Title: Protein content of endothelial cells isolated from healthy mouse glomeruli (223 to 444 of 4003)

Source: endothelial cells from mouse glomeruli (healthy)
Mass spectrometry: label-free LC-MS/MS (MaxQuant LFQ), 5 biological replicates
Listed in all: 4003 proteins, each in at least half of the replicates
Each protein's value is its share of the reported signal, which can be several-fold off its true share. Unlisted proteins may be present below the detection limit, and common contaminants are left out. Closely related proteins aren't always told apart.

rank	symbol	amount (%)
223	Npm1	0.077
224	Ptbp1	0.077
225	Rps8	0.076
226	Rpl18	0.076
227	Esyt1	0.076
228	Rpl6	0.075
229	Capzb	0.075
230	Lbr	0.075
231	Rac1/Rac3	0.075
232	Serpinb6	0.075
233	Vps35	0.074
234	Prpf8	0.074
235	Uqcrc1	0.073
236	Pecam1	0.073
237	Tpr	0.073
238	Nme2	0.073
239	Emcn	0.073
240	Rps9	0.072
241	Acadl	0.072
242	Tpm4	0.071
243	Snrnp200	0.071
244	Acadvl	0.071
245	Ybx1	0.071
246	Mb	0.071
247	Wdr1	0.07
248	Smc3	0.07
249	Dnm2	0.07
250	Hadhb	0.07
251	Myo18a	0.07
252	Hbb-b1	0.07
253	Hdgf	0.07
254	Kif5b	0.069
255	Rpn1	0.069
256	Rpl3	0.069
257	Tns2	0.068
258	Capn2	0.068
259	Rpl5	0.068
260	Atp1b3	0.067
261	Lama5	0.067
262	Myl12a	0.067
263	Hnrnpr	0.067
264	Arpc1b	0.066
265	Srsf1	0.066
266	Pcbp1	0.066
267	Gnb1	0.065
268	Sypl1	0.065
269	Eml1	0.065
270	Ssb	0.064
271	Fkbp1a	0.064
272	Eng	0.063
273	Rps3a	0.063
274	Rpl13	0.063
275	Actn1	0.063
276	Pde2a	0.062
277	Tufm	0.061
278	Cap1	0.061
279	Ddx3x/D1Pas1	0.061
280	Rps2	0.06
281	Cdc42	0.06
282	Uggt1	0.06
283	Lta4h	0.059
284	Pgam1	0.059
285	Ppp2r1a	0.059
286	Pfn1	0.059
287	Gstp1/Gstp2	0.058
288	Csrp1	0.058
289	Rpl8	0.058
290	Atp5f1c	0.058
291	Eif4a3	0.058
292	Rps4x	0.058
293	Lmcd1	0.058
294	Hspa4	0.057
295	Limch1	0.057
296	Ywhag	0.057
297	Txn	0.057
298	Tagln2	0.057
299	Eef1g	0.057
300	Gsn	0.057
301	Plscr1	0.057
302	Rpl27	0.056
303	Rpl10a	0.056
304	Eef1d	0.055
305	Srsf3	0.055
306	Hyou1	0.055
307	Septin9	0.055
308	Acat1	0.055
309	Tardbp	0.054
310	Myo6	0.054
311	Dlat	0.054
312	Numb	0.054
313	Pdcd6ip	0.054
314	Pura	0.054
315	Fus	0.054
316	Pabpc1	0.053
317	Ganab	0.053
318	Arpc2	0.053
319	Capza2	0.052
320	Ckap4	0.052
321	Atl3	0.052
322	Rps18	0.052
323	Ces2e	0.052
324	Dctn1	0.052
325	Abr	0.052
326	Alpl	0.052
327	Phb2	0.052
328	Kctd12	0.052
329	Rab10	0.052
330	Ptma	0.052
331	Rbbp4	0.052
332	Rpl9	0.052
333	Plpp3	0.051
334	Nsf	0.051
335	Sorbs1	0.051
336	Itpr3	0.05
337	Arhgap1	0.05
338	Fmnl3	0.05
339	Hnrnpc	0.05
340	Rps16	0.05
341	Mndal	0.05
342	Pdia6	0.05
343	Tuba1b	0.049
344	Rpl12	0.049
345	Top2b	0.049
346	Etfa	0.049
347	Dlst	0.049
348	Rpl17	0.049
349	Ddah2	0.048
350	Samhd1	0.048
351	Parva	0.048
352	Rps11	0.048
353	FAM120A	0.048
354	Tjp2	0.048
355	Coro1c	0.048
356	Dld	0.047
357	Nid1	0.047
358	Rack1	0.047
359	Ppp1ca	0.047
360	Pxn	0.047
361	Hsp90aa1	0.047
362	Smarcc2	0.047
363	Kpnb1	0.047
364	Pacsin2	0.046
365	Sorbs3	0.046
366	Wars1	0.046
367	Rpn2	0.046
368	Ddx17	0.046
369	Top1	0.045
370	Eif3a	0.045
371	Tubb2b	0.045
372	Aldh6a1	0.045
373	Rps14	0.045
374	Cd38	0.045
375	Cttn	0.045
376	Pgm2	0.045
377	Rab5c	0.045
378	Ap2a1	0.044
379	Set	0.044
380	Ndufs1	0.044
381	Copa	0.044
382	Gpd2	0.044
383	Nnt	0.043
384	Stip1	0.043
385	Syne2	0.043
386	Vwa5a	0.043
387	Rpl18a	0.042
388	Cdc42bpb	0.042
389	Gna11	0.042
390	Esyt2	0.042
391	Luc7l2	0.041
392	Ktn1	0.041
393	Copb1	0.041
394	Ddx21	0.041
395	Rpl31	0.041
396	Nop56	0.041
397	Matr3	0.041
398	Anxa11	0.041
399	Cd200	0.041
400	Pdhb	0.04
401	Sf3b3	0.04
402	Sun2	0.04
403	Cct3	0.04
404	Vat1	0.04
405	Etfb	0.04
406	Ilf3	0.04
407	Sun1	0.04
408	Picalm	0.039
409	Pitpna	0.039
410	Dpysl3	0.039
411	Nostrin	0.039
412	Copb2	0.039
413	Afdn	0.039
414	Sacm1l	0.039
415	Slc43a3	0.038
416	Akr1a1	0.038
417	Nucb1	0.038
418	Coro1b	0.038
419	Lpp	0.038
420	Rps5	0.038
421	Rpl11	0.038
422	Trim28	0.038
423	Pdha1	0.038
424	Prpf19	0.037
425	Rab2a	0.037
426	Prdx2	0.037
427	Snrpd2	0.037
428	Rpl14	0.037
429	Sf3b1	0.037
430	Actr2	0.037
431	Srsf2	0.037
432	Gsr	0.037
433	Slco2a1	0.037
434	Ctnnb1	0.037
435	Rpl23a	0.037
436	Calu	0.037
437	Dock9	0.037
438	Rpl15	0.037
439	Sucla2	0.037
440	Fmo1	0.036
441	Rpl13a	0.036
442	Slk	0.036
443	Slfn5	0.036
444	Rps6	0.036